Title: Aedes aegypti 5574978 Serine hydroxymethyltransferase

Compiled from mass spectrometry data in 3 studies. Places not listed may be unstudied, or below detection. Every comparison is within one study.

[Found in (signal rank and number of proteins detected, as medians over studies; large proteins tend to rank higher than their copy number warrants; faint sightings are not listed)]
• testis (Aedes aegypti with Wolbachia pipientis)	#250 of 2400 (1 study)
• adult female	#160 of 450 (1 study)
• embryo (Aedes aegypti with Wolbachia pipientis)	#440 of 1000 (1 study)
• larva	#420 of 860 (1 study)
• Aag-2 cells	#590 of 1400 (1 study)
• Aag-2 cells (Aedes aegypti with Chikungunya virus)	#600 of 1300 (1 study)